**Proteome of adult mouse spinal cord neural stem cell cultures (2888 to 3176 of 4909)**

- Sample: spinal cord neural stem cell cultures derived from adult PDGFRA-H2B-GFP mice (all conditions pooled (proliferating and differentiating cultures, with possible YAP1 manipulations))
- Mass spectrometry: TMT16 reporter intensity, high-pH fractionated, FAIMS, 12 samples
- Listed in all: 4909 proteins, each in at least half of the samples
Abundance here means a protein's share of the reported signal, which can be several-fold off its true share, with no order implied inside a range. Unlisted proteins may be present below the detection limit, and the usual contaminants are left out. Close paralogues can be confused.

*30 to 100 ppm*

| Gene name | Protein |
| --- | --- |
| Abcb6 | ATP-binding cassette sub-family B member 6 |
| Abcd1 | ATP-binding cassette sub-family D member 1 |
| Abhd16a | Phosphatidylserine lipase ABHD16A |
| Acbd3 | Golgi resident protein GCP60 |
| Acp6 | Lysophosphatidic acid phosphatase type 6 |
| Adam9 | Disintegrin and metalloproteinase domain-containing protein 9 |
| Agpat4 | 1-acyl-sn-glycerol-3-phosphate acyltransferase delta |
| Akap8 | A-kinase anchor protein 8 |
| Alkbh5 | RNA demethylase ALKBH5 |
| Amph | Amphiphysin |
| Anapc2 | Anaphase-promoting complex subunit 2 |
| Anapc4 | Anaphase-promoting complex subunit 4 |
| Ankhd1 | Ankyrin repeat and KH domain containing 1 |
| Ankle2 | Ankyrin repeat and LEM domain-containing protein 2 |
| Apc | Adenomatous polyposis coli protein |
| Apip | Methylthioribulose-1-phosphate dehydratase |
| Arfgap2 | ADP-ribosylation factor GTPase-activating protein 2 |
| Arfgap3 | ADP-ribosylation factor GTPase-activating protein 3 |
| Arhgap17 | Rho GTPase-activating protein 17 |
| Arhgef1 | Rho guanine nucleotide exchange factor 1 |
| Arhgef2 | Rho guanine nucleotide exchange factor 2 |
| Arhgef40 | Rho guanine nucleotide exchange factor 40 |
| Arl2 | ADP-ribosylation factor-like protein 2 |
| Arl8b | ADP-ribosylation factor-like protein 8B |
| Armc8 | Armadillo repeat-containing protein 8 |
| Arrb2 | Beta-arrestin-2 |
| Asf1a | Histone chaperone ASF1A |
| Atpaf1 | ATP synthase mitochondrial F1 complex assembly factor 1 |
| Bri3bp | BRI3-binding protein |
| Btaf1 | B-TFIID TATA-box binding protein associated factor 1 |
| Cadps | Calcium-dependent secretion activator 1 |
| Camk2d | Calcium/calmodulin-dependent protein kinase type II subunit delta |
| Capza1 | F-actin-capping protein subunit alpha-1 |
| Cc2d1b | Coiled-coil and C2 domain-containing protein 1B |
| Ccdc134 | Coiled-coil domain-containing protein 134 |
| Ccdc51 | Mitochondrial potassium channel |
| Ccdc90b | Coiled-coil domain-containing protein 90B, mitochondrial |
| Cd1d2/Cd1d1 | Antigen-presenting glycoprotein CD1d2 |
| Cdc123 | Translation initiation factor eIF2 assembly protein |
| Cdk12 | Cyclin-dependent kinase 12 |
| Cdo1 | Cysteine dioxygenase type 1 |
| Cdr2l | Cerebellar degeneration-related protein 2-like |
| Chmp2b | Charged multivesicular body protein 2b |
| Chpt1 | Cholinephosphotransferase 1 |
| Clcn3 | H(+)/Cl(-) exchange transporter 3 |
| Clk3 | Dual specificity protein kinase CLK3 |
| Clybl | Citramalyl-CoA lyase, mitochondrial |
| Cnot2 | CCR4-NOT transcription complex subunit 2 |
| Cnot9 | CCR4-NOT transcription complex subunit 9 |
| Cnpy4 | Protein canopy homolog 4 |
| Cog5 | Conserved oligomeric Golgi complex subunit 5 |
| Col11a1 | Collagen alpha-1(XI) chain |
| Coro2b | Coronin-2B |
| Crebbp | Histone lysine acetyltransferase CREBBP |
| Creld1 | Protein disulfide isomerase Creld1 |
| Ctsf | Cathepsin F |
| Ddx24 | ATP-dependent RNA helicase DDX24 |
| Ddx3y | ATP-dependent RNA helicase DDX3Y |
| Ddx52 | Probable ATP-dependent RNA helicase DDX52 |
| Ddx59 | Probable ATP-dependent RNA helicase DDX59 |
| Dennd5a | DENN domain-containing protein 5A |
| Denr | Density-regulated protein |
| Dffa | DNA fragmentation factor subunit alpha |
| Dgki | Diacylglycerol kinase iota |
| Dhx37 | DEAH (Asp-Glu-Ala-His) box polypeptide 37 |
| Dnajb6/Dnajb7 | DnaJ homolog subfamily B member 6 |
| Dpp7 | Dipeptidyl peptidase 2 |
| Dr1 | Protein Dr1 |
| Dus3l | tRNA-dihydrouridine(47) synthase [NAD(P)(+)]-like |
| Dyrk1a | Dual specificity tyrosine-phosphorylation-regulated kinase 1A |
| Ecsit | Evolutionarily conserved signaling intermediate in Toll pathway, mitochondrial |
| Eif2b2 | Translation initiation factor eIF2B subunit beta |
| Eif2b4 | Translation initiation factor eIF2B subunit delta |
| Eif2b5 | Translation initiation factor eIF2B subunit epsilon |
| Elmo2 | Engulfment and cell motility protein 2 |
| Elp4 | Elongator complex protein 4 |
| Emg1 | Ribosomal RNA small subunit methyltransferase NEP1 |
| Epn1 | Epsin-1 |
| Erbb4 | Receptor tyrosine-protein kinase erbB-4 |
| Ergic2 | Endoplasmic reticulum-Golgi intermediate compartment protein 2 |
| Eri3 | ERI1 exoribonuclease 3 |
| Exoc3 | Exocyst complex component 3 |
| Exoc6b | Exocyst complex component 6B |
| Exog | Nuclease EXOG, mitochondrial |
| Exosc2 | Exosome complex component RRP4 |
| Exosc8 | Exosome complex component RRP43 |
| Faf1 | FAS-associated factor 1 |
| Fam136a | Protein FAM136A |
| Fnbp1 | Formin-binding protein 1 |
| Fnbp1l | Formin-binding protein 1-like |
| Foxk1 | Forkhead box protein K1 |
| Fuca1 | Tissue alpha-L-fucosidase |
| Galc | Galactocerebrosidase |
| Get4 | Golgi to ER traffic protein 4 homolog |
| Ggct | Gamma-glutamylcyclotransferase |
| Git1 | ARF GTPase-activating protein GIT1 |
| Glrx | Glutaredoxin-1 |
| Glrx2 | Glutaredoxin-2, mitochondrial |
| Golga7 | Golgin subfamily A member 7 |
| Golt1b | Vesicle transport protein GOT1B |
| Gpatch8 | G patch domain-containing protein 8 |
| Gramd4 | GRAM domain-containing protein 4 |
| Gtf2b | Transcription initiation factor IIB |
| Guf1 | Translation factor Guf1, mitochondrial |
| Gulp1 | PTB domain-containing engulfment adapter protein 1 |
| Hacl1 | 2-hydroxyacyl-CoA lyase 1 |
| Hccs | Holocytochrome c-type synthase |
| Hmgxb3 | HMG box domain containing 3 |
| Homer1 | Homer protein homolog 1 |
| Hpf1 | Histone PARylation factor 1 |
| Ikbkb | Inhibitor of nuclear factor kappa-B kinase subunit beta |
| Impact | Protein IMPACT |
| Inpp1 | Inositol polyphosphate 1-phosphatase |
| Ints10 | Integrator complex subunit 10 |
| Ints5 | Integrator complex subunit 5 |
| Ipo13 | Importin-13 |
| Ipo8 | Importin-8 |
| Irf2bp2 | Interferon regulatory factor 2-binding protein 2 |
| Isg20l2 | Interferon-stimulated 20 kDa exonuclease-like 2 |
| Itga7 | Integrin alpha-7 |
| Kdm5c | Lysine-specific demethylase 5C |
| Kpna4 | Importin subunit alpha-3 |
| Kyat3 | Kynurenine--oxoglutarate transaminase 3 |
| Lamb1 | Laminin subunit beta-1 |
| Lemd2 | LEM domain-containing protein 2 |
| Leng8 | Leukocyte receptor cluster member 8 homolog |
| Lgmn | Legumain |
| Lig1 | DNA ligase 1 |
| Lonp2 | Lon protease homolog 2, peroxisomal |
| Lrba | Lipopolysaccharide-responsive and beige-like anchor protein |
| Lrrc4b | Leucine-rich repeat-containing protein 4B |
| Lsm14b | Protein LSM14 homolog B |
| Lztfl1 | Leucine zipper transcription factor-like protein 1 |
| Man2a2 | Alpha-mannosidase 2x |
| Map3k20 | Mitogen-activated protein kinase kinase kinase 20 |
| Mcts1 | Malignant T-cell-amplified sequence 1 |
| Mcu | Calcium uniporter protein, mitochondrial |
| Mdc1 | Mediator of DNA damage checkpoint protein 1 |
| Med15 | Mediator of RNA polymerase II transcription subunit 15 |
| Minpp1 | Multiple inositol polyphosphate phosphatase 1 |
| Mob2 | MOB kinase activator 2 |
| Morf4l1 | Mortality factor 4-like protein 1 |
| Mphosph10 | U3 small nucleolar ribonucleoprotein protein MPP10 |
| Mphosph6 | M-phase phosphoprotein 6 |
| Mrpl15 | Large ribosomal subunit protein uL15m |
| Mrpl38 | Large ribosomal subunit protein mL38 |
| Mrpl4 | Large ribosomal subunit protein uL4m |
| Mrpl44 | Large ribosomal subunit protein mL44 |
| Mrpl48 | Large ribosomal subunit protein mL48 |
| Mrpl9 | Large ribosomal subunit protein bL9m |
| Mtnd4 | NADH-ubiquinone oxidoreductase chain 4 |
| Mtpap | Poly(A) RNA polymerase, mitochondrial |
| Myorg | Myogenesis-regulating glycosidase |
| Ncdn | Neurochondrin |
| Ndc1 | Nucleoporin NDC1 |
| Ndufb6 | NADH dehydrogenase [ubiquinone] 1 beta subcomplex subunit 6 |
| Nelfa | Negative elongation factor A |
| Nit1 | Deaminated glutathione amidase |
| Nob1 | RNA-binding protein NOB1 |
| Nol10 | Nucleolar protein 10 |
| Nol8 | Nucleolar protein 8 |
| Nom1 | Nucleolar MIF4G domain-containing protein 1 |
| Notch1 | Neurogenic locus notch homolog protein 1 |
| Npl | N-acetylneuraminate lyase |
| Nr3c1 | Glucocorticoid receptor |
| Nt5c2 | Cytosolic purine 5'-nucleotidase |
| Ntrk2 | BDNF/NT-3 growth factors receptor |
| Nudcd2 | NudC domain-containing protein 2 |
| Nudt2 | Bis(5'-nucleosyl)-tetraphosphatase [asymmetrical] |
| Nudt4 | Diphosphoinositol polyphosphate phosphohydrolase 2 |
| Osbpl1a | Oxysterol-binding protein-related protein 1 |
| Pafah1b2 | Platelet-activating factor acetylhydrolase IB subunit alpha2 |
| Pak4 | Serine/threonine-protein kinase PAK 4 |
| Pam16 | Mitochondrial import inner membrane translocase subunit TIM16 |
| Pcyt2 | Ethanolamine-phosphate cytidylyltransferase |
| Pde1b | Dual specificity calcium/calmodulin-dependent 3',5'-cyclic nucleotide phosphodiesterase 1B |
| Pdpr | Pyruvate dehydrogenase phosphatase regulatory subunit, mitochondrial |
| Peli1 | E3 ubiquitin-protein ligase pellino homolog 1 |
| Pex13 | Peroxisomal membrane protein PEX13 |
| Pgm5 | Phosphoglucomutase-like protein 5 |
| Phc2 | Polyhomeotic-like protein 2 |
| Phlda1 | Pleckstrin homology-like domain family A member 1 |
| Pi4ka | Phosphatidylinositol 4-kinase alpha |
| Pi4kb | Phosphatidylinositol 4-kinase beta |
| Pkn2 | Serine/threonine-protein kinase N2 |
| Plekhm2 | Pleckstrin homology domain-containing family M member 2 |
| Pofut1 | GDP-fucose protein O-fucosyltransferase 1 |
| Pola1 | DNA polymerase alpha catalytic subunit |
| Pold1 | DNA polymerase delta catalytic subunit |
| Polr2g | DNA-directed RNA polymerase II subunit RPB7 |
| Pomt1 | Protein O-mannosyl-transferase 1 |
| Pou3f3/Pou3f4 | POU domain, class 3, transcription factor 3 |
| Ppic | Peptidyl-prolyl cis-trans isomerase C |
| Ppm1b | Protein phosphatase 1B |
| Ppm1f | Protein phosphatase 1F |
| Ppox | Protoporphyrinogen oxidase |
| Ppp2r5b | Serine/threonine-protein phosphatase 2A 56 kDa regulatory subunit beta isoform |
| Prim1 | DNA primase small subunit |
| Prkacb | cAMP-dependent protein kinase catalytic subunit beta |
| Prpsap2 | Phosphoribosyl pyrophosphate synthase-associated protein 2 |
| Psph | Phosphoserine phosphatase |
| Ptdss2 | Phosphatidylserine synthase 2 |
| Ptrh2 | Peptidyl-tRNA hydrolase 2, mitochondrial |
| Pus1 | Pseudouridylate synthase 1 homolog |
| Pxn | Paxillin |
| Rab6b | Ras-related protein Rab-6B |
| Rapgef2 | Rap guanine nucleotide exchange factor 2 |
| Rasa1 | Ras GTPase-activating protein 1 |
| Rassf2 | Ras association domain-containing protein 2 |
| Rbm5 | RNA-binding protein 5 |
| Rfc4 | Replication factor C subunit 4 |
| Rhog | Rho-related GTP-binding protein RhoG |
| Rpp30 | Ribonuclease P protein subunit p30 |
| Rps6ka1 | Ribosomal protein S6 kinase alpha-1 |
| Rpusd2 | Pseudouridylate synthase RPUSD2 |
| Rtkn | Rhotekin |
| Sall3/Sall1 | Sal-like protein 3 |
| Samd4b | Protein Smaug homolog 2 |
| Scaf1 | Splicing factor, arginine/serine-rich 19 |
| Scrn2 | Secernin-2 |
| Sec11c | Signal peptidase complex catalytic subunit SEC11C |
| Selenon | Selenoprotein N |
| Sh3gl2 | Endophilin-A1 |
| Siae | Sialate O-acetylesterase |
| Sin3a | Paired amphipathic helix protein Sin3a |
| Slc12a2 | Solute carrier family 12 member 2 |
| Slc25a23 | Mitochondrial adenyl nucleotide antiporter SLC25A23 |
| Smarcal1 | SWI/SNF-related matrix-associated actin-dependent regulator of chromatin subfamily A-like protein 1 |
| Snap23 | Synaptosomal-associated protein 23 |
| Snf8 | Vacuolar-sorting protein SNF8 |
| Snrnp27 | U4/U6.U5 small nuclear ribonucleoprotein 27 kDa protein |
| Sox2/Sox14/Sox21/… | Transcription factor SOX-2 |
| Sparcl1 | SPARC-like protein 1 |
| Spats2 | Spermatogenesis-associated serine-rich protein 2 |
| Spats2l | SPATS2-like protein |
| Spg7 | Mitochondrial inner membrane m-AAA protease component paraplegin |
| Sqle | Squalene monooxygenase |
| Stau2 | Double-stranded RNA-binding protein Staufen homolog 2 |
| Stim2 | Stromal interaction molecule 2 |
| Stk24 | Serine/threonine-protein kinase 24 |
| Stk25 | Serine/threonine-protein kinase 25 |
| Syn2 | Synapsin-2 |
| Sypl1 | Synaptophysin-like protein 1 |
| Tax1bp3 | Tax1-binding protein 3 |
| Tbc1d10a | TBC1 domain family member 10A |
| Tbc1d10b | TBC1 domain family member 10B |
| Tbc1d4 | TBC1 domain family member 4 |
| Tbl3 | Transducin beta-like protein 3 |
| Tead1/Tead4/Tead3/… | Transcriptional enhancer factor TEF-1 |
| Timm17b | Mitochondrial import inner membrane translocase subunit Tim17-B |
| Tlk2 | Serine/threonine-protein kinase tousled-like 2 |
| Tmem254 | Transmembrane protein 254 |
| Tnrc6b | Trinucleotide repeat-containing gene 6B protein |
| Tor1aip2 | Torsin-1A-interacting protein 2 |
| Traf4 | TNF receptor-associated factor 4 |
| Trim9 | E3 ubiquitin-protein ligase TRIM9 |
| Trip11 | Thyroid hormone receptor interactor 11 |
| Trmt10c | tRNA methyltransferase 10 homolog C |
| Trmt2a | tRNA (uracil-5-)-methyltransferase homolog A |
| Ttc9c | Tetratricopeptide repeat protein 9C |
| Tubb4a | Tubulin beta-4A chain |
| Ubqln4 | Ubiquilin-4 |
| Usf1 | Upstream stimulatory factor 1 |
| Usp48 | Ubiquitin carboxyl-terminal hydrolase 48 |
| Vps13d | Vacuolar protein sorting 13D |
| Vps51 | Vacuolar protein sorting-associated protein 51 homolog |
| Vps8 | Vacuolar protein sorting-associated protein 8 homolog |
| Wasf2 | Actin-binding protein WASF2 |
| Wdfy1 | WD repeat and FYVE domain-containing protein 1 |
| Wdr45 | WD repeat domain phosphoinositide-interacting protein 4 |
| Wdr7 | WD repeat-containing protein 7 |
| Wdr70 | WD repeat-containing protein 70 |
| Wdr77 | Methylosome protein WDR77 |
| Wdr81 | WD repeat-containing protein 81 |
| Wdr89 | WD repeat-containing protein 89 |
| Wdr91 | WD repeat-containing protein 91 |
| Wnk1 | Serine/threonine-protein kinase WNK1 |
| Xpot | Exportin-T |
| Yars2 | Tyrosine--tRNA ligase, mitochondrial |
| Yeats2 | YEATS domain-containing protein 2 |
| Ythdc1 | YTH domain-containing protein 1 |
| Zbtb20 | Zinc finger and BTB domain-containing protein 20 |
| Zc3hc1 | Zinc finger C3HC-type protein 1 |
| Zcchc24 | Zinc finger CCHC domain-containing protein 24 |
| Zfp619 | Zinc finger protein 619 |
| Zmym2 | Zinc finger MYM-type protein 2 |
| Znf668 | Zinc finger protein 668 |
| Znf771 | Zinc finger protein 771 |
| Znhit6 | Box C/D snoRNA protein 1 |